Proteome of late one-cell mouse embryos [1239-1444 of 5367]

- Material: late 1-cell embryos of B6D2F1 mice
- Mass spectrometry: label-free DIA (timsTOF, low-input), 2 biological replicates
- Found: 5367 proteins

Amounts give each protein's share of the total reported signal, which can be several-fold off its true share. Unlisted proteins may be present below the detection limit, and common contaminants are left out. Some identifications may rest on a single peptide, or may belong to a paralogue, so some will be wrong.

| gene name | accession | protein name | amount (%) | found in |
| --- | --- | --- | --- | --- |
| Smad3 | Q8BUN5 | Mothers against decapentaplegic homolog 3 | 0.011 | 2/2 |
| Ostf1 | Q62422 | Osteoclast-stimulating factor 1 | 0.011 | 2/2 |
| Taf7 | Q9R1C0 | Transcription initiation factor TFIID subunit 7 | 0.011 | 2/2 |
| Eif3j1 | Q3UGC7 | Eukaryotic translation initiation factor 3 subunit J-A | 0.011 | 2/2 |
| Ugp2 | Q91ZJ5 | UTP--glucose-1-phosphate uridylyltransferase | 0.011 | 2/2 |
| Sec61g | P60060 | Protein transport protein Sec61 subunit gamma | 0.011 | 2/2 |
| Tsn | Q62348 | Translin | 0.011 | 2/2 |
| Fntb | Q8K2I1 | Protein farnesyltransferase subunit beta | 0.011 | 2/2 |
| Ssb | P32067 | Lupus La protein homolog | 0.011 | 2/2 |
| Nipsnap1 | O55125 | Protein NipSnap homolog 1 | 0.011 | 2/2 |
| Amdhd2 | Q8JZV7 | N-acetylglucosamine-6-phosphate deacetylase | 0.011 | 2/2 |
| Ddx17 | Q501J6 | Probable ATP-dependent RNA helicase DDX17 | 0.011 | 2/2 |
| Bsg | P18572 | Basigin | 0.011 | 2/2 |
| Myo10 | F8VQB6 | Unconventional myosin-X | 0.011 | 2/2 |
| Map2k1 | P31938 | Dual specificity mitogen-activated protein kinase kinase 1 | 0.011 | 2/2 |
| Ddi2 | A2ADY9 | Protein DDI1 homolog 2 | 0.011 | 2/2 |
| Me1 | P06801 | NADP-dependent malic enzyme | 0.011 | 2/2 |
| Arf6 | P62331 | ADP-ribosylation factor 6 | 0.011 | 2/2 |
| Ipo9 | Q91YE6 | Importin-9 | 0.011 | 2/2 |
| Brox | Q8K2Q7 | BRO1 domain-containing protein BROX | 0.011 | 2/2 |
| Trim75 | Q3UWZ0 | Tripartite motif-containing protein 75 | 0.011 | 2/2 |
| Zfp36l2 | P23949 | mRNA decay activator protein ZFP36L2 | 0.011 | 1/2 |
| Mtfr2 | Q8VED8 | Mitochondrial fission regulator 2 | 0.011 | 2/2 |
| Ociad1 | Q9CRD0 | OCIA domain-containing protein 1 | 0.011 | 2/2 |
| Gsdma | Q9EST1 | Gasdermin-A | 0.011 | 2/2 |
| Ogt | Q8CGY8 | UDP-N-acetylglucosamine--peptide N-acetylglucosaminyltransferase 110 kDa subunit | 0.011 | 2/2 |
| Golga5 | Q9QYE6 | Golgin subfamily A member 5 | 0.011 | 2/2 |
| Eps8 | Q08509 | Epidermal growth factor receptor kinase substrate 8 | 0.011 | 2/2 |
| Hmox2 | O70252 | Heme oxygenase 2 | 0.011 | 2/2 |
| Blvra | Q9CY64 | Biliverdin reductase A | 0.011 | 2/2 |
| Pdia5 | Q921X9 | Protein disulfide-isomerase A5 | 0.011 | 2/2 |
| Sirt5 | Q8K2C6 | NAD-dependent protein deacylase sirtuin-5, mitochondrial | 0.011 | 2/2 |
| Mtmr9 | Q9Z2D0 | Myotubularin-related protein 9 | 0.011 | 2/2 |
| Pdcd10 | Q8VE70 | Programmed cell death protein 10 | 0.011 | 2/2 |
| Pnpt1 | Q8K1R3 | Polyribonucleotide nucleotidyltransferase 1, mitochondrial | 0.011 | 2/2 |
| Rps29 | P62274 | Small ribosomal subunit protein uS14 | 0.011 | 2/2 |
| Ppip5k2 | Q6ZQB6 | Inositol hexakisphosphate and diphosphoinositol-pentakisphosphate kinase 2 | 0.011 | 2/2 |
| Cdc34 | Q8CFI2 | Ubiquitin-conjugating enzyme E2 R1 | 0.011 | 2/2 |
| Ufd1 | P70362 | Ubiquitin recognition factor in ER-associated degradation protein 1 | 0.011 | 2/2 |
| Reep2 | Q8VCD6 | Receptor expression-enhancing protein 2 | 0.011 | 2/2 |
| Hip1r | Q9JKY5 | Huntingtin-interacting protein 1-related protein | 0.011 | 2/2 |
| Spats2 | Q8K1N4 | Spermatogenesis-associated serine-rich protein 2 | 0.011 | 2/2 |
| Rtn3 | Q9ES97 | Reticulon-3 | 0.011 | 2/2 |
| Cyfip1 | Q7TMB8 | Cytoplasmic FMR1-interacting protein 1 | 0.011 | 2/2 |
| Sec13 | Q9D1M0 | Protein SEC13 homolog | 0.011 | 2/2 |
| Stard13 | Q923Q2 | StAR-related lipid transfer protein 13 | 0.011 | 2/2 |
| Aldh5a1 | Q8BWF0 | Succinate-semialdehyde dehydrogenase, mitochondrial | 0.011 | 2/2 |
| Spcs1 | Q9D958 | Signal peptidase complex subunit 1 | 0.011 | 2/2 |
| Sdha | Q8K2B3 | Succinate dehydrogenase [ubiquinone] flavoprotein subunit, mitochondrial | 0.011 | 2/2 |
| Ppme1 | Q8BVQ5 | Protein phosphatase methylesterase 1 | 0.011 | 2/2 |
| Fars2 | Q99M01 | Phenylalanine--tRNA ligase, mitochondrial | 0.011 | 2/2 |
| Ndufa6 | Q9CQZ5 | NADH dehydrogenase [ubiquinone] 1 alpha subcomplex subunit 6 | 0.011 | 2/2 |
| Rab4a | P56371 | Ras-related protein Rab-4A | 0.011 | 2/2 |
| Lamtor1 | Q9CQ22 | Ragulator complex protein LAMTOR1 | 0.011 | 2/2 |
| Syvn1 | Q9DBY1 | E3 ubiquitin-protein ligase synoviolin | 0.011 | 2/2 |
| Dcun1d5 | Q9CXV9 | DCN1-like protein 5 | 0.011 | 2/2 |
| Gosr2 | O35166 | Golgi SNAP receptor complex member 2 | 0.011 | 2/2 |
| Capn7 | Q9R1S8 | Calpain-7 | 0.011 | 2/2 |
| Exoc1 | Q8R3S6 | Exocyst complex component 1 | 0.011 | 2/2 |
| Prmt7 | Q922X9 | Protein arginine N-methyltransferase 7 | 0.011 | 2/2 |
| Pcyox1 | Q9CQF9 | Prenylcysteine oxidase 1 | 0.011 | 2/2 |
| Ndufa7 | Q9Z1P6 | NADH dehydrogenase [ubiquinone] 1 alpha subcomplex subunit 7 | 0.011 | 2/2 |
| Glul | P15105 | Glutamine synthetase | 0.011 | 2/2 |
| Lyz1 | P17897 | Lysozyme C-1 | 0.011 | 2/2 |
| Spcs2 | Q9CYN2 | Signal peptidase complex subunit 2 | 0.011 | 2/2 |
| Cdipt | Q8VDP6 | CDP-diacylglycerol--inositol 3-phosphatidyltransferase | 0.011 | 2/2 |
| Gnb4 | P29387 | Guanine nucleotide-binding protein subunit beta-4 | 0.011 | 2/2 |
| Snx11 | Q91WL6 | Sorting nexin-11 | 0.011 | 2/2 |
| Rps27a | P62983 | Ubiquitin-ribosomal protein eS31 fusion protein | 0.011 | 2/2 |
| Drg2 | Q9QXB9 | Developmentally-regulated GTP-binding protein 2 | 0.011 | 2/2 |
| Prpf19 | Q99KP6 | Pre-mRNA-processing factor 19 | 0.011 | 2/2 |
| Chd1l | Q9CXF7 | Chromodomain-helicase-DNA-binding protein 1-like | 0.011 | 2/2 |
| Mtor | Q9JLN9 | Serine/threonine-protein kinase mTOR | 0.011 | 2/2 |
| Naa35 | Q6PHQ8 | N-alpha-acetyltransferase 35, NatC auxiliary subunit | 0.011 | 2/2 |
| Cog5 | Q8C0L8 | Conserved oligomeric Golgi complex subunit 5 | 0.011 | 2/2 |
| Rida | P52760 | 2-iminobutanoate/2-iminopropanoate deaminase | 0.011 | 2/2 |
| Ubac2 | Q8R1K1 | Ubiquitin-associated domain-containing protein 2 | 0.011 | 2/2 |
| Nup214 | Q80U93 | Nuclear pore complex protein Nup214 | 0.011 | 2/2 |
| Eftud2 | O08810 | 116 kDa U5 small nuclear ribonucleoprotein component | 0.011 | 2/2 |
| Wee2 | Q66JT0 | Wee1-like protein kinase 2 | 0.011 | 2/2 |
| Ddx4 | Q61496 | ATP-dependent RNA helicase DDX4 | 0.011 | 2/2 |
| Mindy1 | Q76LS9 | Ubiquitin carboxyl-terminal hydrolase MINDY-1 | 0.011 | 2/2 |
| Asap2 | Q7SIG6 | Arf-GAP with SH3 domain, ANK repeat and PH domain-containing protein 2 | 0.011 | 2/2 |
| Usp46 | P62069 | Ubiquitin carboxyl-terminal hydrolase 46 | 0.011 | 2/2 |
| Ube2l3 | P68037 | Ubiquitin-conjugating enzyme E2 L3 | 0.011 | 2/2 |
| Eefsec | Q9JHW4 | Selenocysteine-specific elongation factor | 0.011 | 2/2 |
| Rps28 | P62858 | Small ribosomal subunit protein eS28 | 0.011 | 2/2 |
| Aars2 | Q14CH7 | Alanine--tRNA ligase, mitochondrial | 0.011 | 2/2 |
| Shcbp1 | Q9Z179 | SHC SH2 domain-binding protein 1 | 0.011 | 2/2 |
| Abcd3 | P55096 | ATP-binding cassette sub-family D member 3 | 0.011 | 2/2 |
| Fis1 | Q9CQ92 | Mitochondrial fission 1 protein | 0.011 | 2/2 |
| Kpna4 | O35343 | Importin subunit alpha-3 | 0.011 | 2/2 |
| Eps15l1 | Q60902 | Epidermal growth factor receptor substrate 15-like 1 | 0.011 | 2/2 |
| Nck1 | Q99M51 | SH2/SH3 adapter protein Nck1 | 0.011 | 2/2 |
| Nup107 | Q8BH74 | Nuclear pore complex protein Nup107 | 0.011 | 2/2 |
| Pam16 | Q9CQV1 | Mitochondrial import inner membrane translocase subunit TIM16 | 0.011 | 2/2 |
| Rap1gds1 | E9Q912 | Rap1 GTPase-GDP dissociation stimulator 1 | 0.011 | 2/2 |
| Alg10b | Q3UGP8 | Dol-P-Glc:Glc(2)Man(9)GlcNAc(2)-PP-Dol alpha-1,2-glucosyltransferase | 0.011 | 2/2 |
| Hnrnpd | Q60668 | Heterogeneous nuclear ribonucleoprotein D0 | 0.011 | 2/2 |
| Oxct1 | Q9D0K2 | Succinyl-CoA:3-ketoacid coenzyme A transferase 1, mitochondrial | 0.011 | 2/2 |
| Cdo1 | P60334 | Cysteine dioxygenase type 1 | 0.011 | 2/2 |
| Clcc1 | Q99LI2 | Chloride channel CLIC-like protein 1 | 0.011 | 2/2 |
| Ndufv1 | Q91YT0 | NADH dehydrogenase [ubiquinone] flavoprotein 1, mitochondrial | 0.011 | 2/2 |
| Rpl29 | P47915 | Large ribosomal subunit protein eL29 | 0.011 | 2/2 |
| Focad | A2AKG8 | Focadhesin | 0.011 | 2/2 |
| Galk1 | Q9R0N0 | Galactokinase | 0.011 | 2/2 |
| Lsm14a | Q8K2F8 | Protein LSM14 homolog A | 0.01 | 2/2 |
| Gpx4 | O70325 | Phospholipid hydroperoxide glutathione peroxidase GPX4 | 0.01 | 2/2 |
| Mief1 | Q8BGV8 | Mitochondrial dynamics protein MID51 | 0.01 | 2/2 |
| Strip1 | Q8C079 | Striatin-interacting protein 1 | 0.01 | 2/2 |
| Eif4a3 | Q91VC3 | Eukaryotic initiation factor 4A-III | 0.01 | 2/2 |
| Gcn1 | E9PVA8 | Stalled ribosome sensor GCN1 | 0.01 | 2/2 |
| Cep76 | Q0VEJ0 | Centrosomal protein of 76 kDa | 0.01 | 2/2 |
| Necap2 | Q9D1J1 | Adaptin ear-binding coat-associated protein 2 | 0.01 | 2/2 |
| Kif9 | Q9WV04 | Kinesin-like protein KIF9 | 0.01 | 2/2 |
| Rps27 | Q6ZWU9 | Small ribosomal subunit protein eS27 | 0.01 | 2/2 |
| Pafah1b2 | Q61206 | Platelet-activating factor acetylhydrolase IB subunit alpha2 | 0.01 | 2/2 |
| Rps6 | P62754 | Small ribosomal subunit protein eS6 | 0.01 | 2/2 |
| Vamp8 | O70404 | Vesicle-associated membrane protein 8 | 0.01 | 2/2 |
| Hspa1b/Hspa1a | P17879 | Heat shock 70 kDa protein 1B | 0.01 | 2/2 |
| Dhx9 | O70133 | ATP-dependent RNA helicase A | 0.01 | 2/2 |
| H1.8 | Q8VIK3 | Histone H1.8 | 0.01 | 2/2 |
| Lrrc40 | Q9CRC8 | Leucine-rich repeat-containing protein 40 | 0.01 | 2/2 |
| Cnot9 | Q9JKY0 | CCR4-NOT transcription complex subunit 9 | 0.01 | 2/2 |
| Ankfy1 | Q810B6 | Rabankyrin-5 | 0.01 | 2/2 |
| Hdlbp | Q8VDJ3 | Vigilin | 0.01 | 2/2 |
| Nfs1 | Q9Z1J3 | Cysteine desulfurase | 0.01 | 2/2 |
| Atp6v1c1 | Q9Z1G3 | V-type proton ATPase subunit C 1 | 0.01 | 2/2 |
| Epg5 | Q80TA9 | Ectopic P granules protein 5 homolog | 0.01 | 2/2 |
| Atp5f1d | Q9D3D9 | ATP synthase F(1) complex subunit delta, mitochondrial | 0.01 | 2/2 |
| Armc1 | Q9D7A8 | Armadillo repeat-containing protein 1 | 0.01 | 2/2 |
| Ergic3 | Q9CQE7 | Endoplasmic reticulum-Golgi intermediate compartment protein 3 | 0.01 | 2/2 |
| Ndufa10 | Q99LC3 | NADH dehydrogenase [ubiquinone] 1 alpha subcomplex subunit 10, mitochondrial | 0.01 | 2/2 |
| Impdh1 | P50096 | Inosine-5'-monophosphate dehydrogenase 1 | 0.01 | 2/2 |
| Pfas | Q5SUR0 | Phosphoribosylformylglycinamidine synthase | 0.01 | 2/2 |
| Fut11 | Q8BHC9 | GDP-fucose protein O-fucosyltransferase 4 | 0.01 | 2/2 |
| Snrpd2 | P62317 | Small nuclear ribonucleoprotein Sm D2 | 0.01 | 2/2 |
| Tma7 | Q8K003 | Translation machinery-associated protein 7 | 0.01 | 2/2 |
| Cobll1 | Q3UMF0 | Cordon-bleu protein-like 1 | 0.01 | 2/2 |
| Fam107b | Q3TGF2 | Protein FAM107B | 0.01 | 2/2 |
| Lrpprc | Q6PB66 | Leucine-rich PPR motif-containing protein, mitochondrial | 0.01 | 2/2 |
| Csnk1a1 | Q8BK63 | Casein kinase I isoform alpha | 0.01 | 2/2 |
| Elmod2 | Q8BGF6 | ELMO domain-containing protein 2 | 0.01 | 2/2 |
| Rpl9 | P51410 | Large ribosomal subunit protein uL6 | 0.01 | 2/2 |
| Cd2bp2 | Q9CWK3 | CD2 antigen cytoplasmic tail-binding protein 2 | 0.01 | 2/2 |
| Natd1 | Q9DBW3 | Protein NATD1 | 0.01 | 2/2 |
| Cecr2 | E9Q2Z1 | Chromatin remodeling regulator CECR2 | 0.01 | 2/2 |
| Mtarc2 | Q922Q1 | Mitochondrial amidoxime reducing component 2 | 0.01 | 2/2 |
| Ninj2 | Q9JL89 | Ninjurin-2 | 0.01 | 2/2 |
| Rabl3 | Q9D4V7 | Rab-like protein 3 | 0.01 | 2/2 |
| Gfpt1 | P47856 | Glutamine--fructose-6-phosphate aminotransferase [isomerizing] 1 | 0.01 | 2/2 |
| Orc5 | Q9WUV0 | Origin recognition complex subunit 5 | 0.01 | 2/2 |
| Iah1 | Q9DB29 | Isoamyl acetate-hydrolyzing esterase 1 homolog | 0.01 | 2/2 |
| Lsr | Q99KG5 | Lipolysis-stimulated lipoprotein receptor | 0.01 | 2/2 |
| Psmb3 | Q9R1P1 | Proteasome subunit beta type-3 | 0.01 | 2/2 |
| Tulp3 | O88413 | Tubby-related protein 3 | 0.01 | 2/2 |
| Ppp6r1 | Q7TSI3 | Serine/threonine-protein phosphatase 6 regulatory subunit 1 | 0.01 | 2/2 |
| Ipo7 | Q9EPL8 | Importin-7 | 0.01 | 2/2 |
| Rpl38 | Q9JJI8 | Large ribosomal subunit protein eL38 | 0.01 | 2/2 |
| Agpat1 | O35083 | 1-acyl-sn-glycerol-3-phosphate acyltransferase alpha | 0.01 | 2/2 |
| Ndufb4 | Q9CQC7 | NADH dehydrogenase [ubiquinone] 1 beta subcomplex subunit 4 | 0.0099 | 2/2 |
| Cope | O89079 | Coatomer subunit epsilon | 0.0099 | 2/2 |
| Rabac1 | Q9Z0S9 | Prenylated Rab acceptor protein 1 | 0.0099 | 2/2 |
| Psmc4 | P54775 | 26S proteasome regulatory subunit 6B | 0.0099 | 2/2 |
| Gpaa1 | Q9WTK3 | GPI-anchor transamidase component GPAA1 | 0.0099 | 2/2 |
| Zc3h3 | Q8CHP0 | Zinc finger CCCH domain-containing protein 3 | 0.0099 | 2/2 |
| Sytl4 | Q9R0Q1 | Synaptotagmin-like protein 4 | 0.0099 | 2/2 |
| Men1 | O88559 | Menin | 0.0099 | 2/2 |
| Dip2b | Q3UH60 | Disco-interacting protein 2 homolog B | 0.0099 | 2/2 |
| Ctnna1 | P26231 | Catenin alpha-1 | 0.0098 | 2/2 |
| Hikeshi | Q9DD02 | Protein Hikeshi | 0.0098 | 2/2 |
| Tmod3 | Q9JHJ0 | Tropomodulin-3 | 0.0098 | 2/2 |
| Cenpe | Q6RT24 | Centromere-associated protein E | 0.0098 | 2/2 |
| Jam3 | Q9D8B7 | Junctional adhesion molecule C | 0.0098 | 2/2 |
| Smc4 | Q8CG47 | Structural maintenance of chromosomes protein 4 | 0.0098 | 2/2 |
| Cd9 | P40240 | CD9 antigen | 0.0098 | 2/2 |
| Specc1l | Q2KN98 | Cytospin-A | 0.0098 | 2/2 |
| Mcm7 | Q61881 | DNA replication licensing factor MCM7 | 0.0098 | 2/2 |
| Retreg2 | Q6NS82 | Reticulophagy regulator 2 | 0.0098 | 2/2 |
| Sec16a | E9QAT4 | Protein transport protein Sec16A | 0.0098 | 2/2 |
| Anxa11 | P97384 | Annexin A11 | 0.0098 | 2/2 |
| Atic | Q9CWJ9 | Bifunctional purine biosynthesis protein ATIC | 0.0098 | 2/2 |
| Tollip | Q9QZ06 | Toll-interacting protein | 0.0097 | 2/2 |
| Arfip1 | G5E8V9 | Arfaptin-1 | 0.0097 | 2/2 |
| Ivd | Q9JHI5 | Isovaleryl-CoA dehydrogenase, mitochondrial | 0.0097 | 2/2 |
| Hdhd5 | Q91WM2 | Haloacid dehalogenase-like hydrolase domain-containing 5 | 0.0097 | 2/2 |
| Dera | Q91YP3 | Deoxyribose-phosphate aldolase | 0.0097 | 2/2 |
| Vps51 | Q3UVL4 | Vacuolar protein sorting-associated protein 51 homolog | 0.0097 | 2/2 |
| Gspt1 | Q8R050 | Eukaryotic peptide chain release factor GTP-binding subunit ERF3A | 0.0097 | 2/2 |
| Asf1b | Q9DAP7 | Histone chaperone ASF1B | 0.0097 | 2/2 |
| Nudt9 | Q8BVU5 | ADP-ribose pyrophosphatase, mitochondrial | 0.0097 | 2/2 |
| Phpt1 | Q9DAK9 | 14 kDa phosphohistidine phosphatase | 0.0097 | 2/2 |
| Eif3f | Q9DCH4 | Eukaryotic translation initiation factor 3 subunit F | 0.0096 | 2/2 |
| Snx18 | Q91ZR2 | Sorting nexin-18 | 0.0096 | 2/2 |
| Afap1l2 | Q5DTU0 | Actin filament-associated protein 1-like 2 | 0.0096 | 2/2 |
| Sccpdh | Q8R127 | Saccharopine dehydrogenase-like oxidoreductase | 0.0096 | 2/2 |
| Rimkla | Q6PFX8 | N-acetylaspartylglutamate synthase A | 0.0096 | 2/2 |
| Kit | P05532 | Mast/stem cell growth factor receptor Kit | 0.0096 | 2/2 |
| Api5 | O35841 | Apoptosis inhibitor 5 | 0.0096 | 2/2 |
| Hsdl1 | Q8BTX9 | Inactive hydroxysteroid dehydrogenase-like protein 1 | 0.0096 | 2/2 |
| Gsn | P13020 | Gelsolin | 0.0096 | 2/2 |
| Srpk1 | O70551 | SRSF protein kinase 1 | 0.0096 | 2/2 |
| Nbr1 | P97432 | Next to BRCA1 gene 1 protein | 0.0096 | 2/2 |
| Fmnl3 | Q6ZPF4 | Formin-like protein 3 | 0.0096 | 2/2 |
| Hsd17b8 | P50171 | (3R)-3-hydroxyacyl-CoA dehydrogenase | 0.0096 | 2/2 |
| RtcA | Q9D7H3 | RNA 3'-terminal phosphate cyclase | 0.0096 | 2/2 |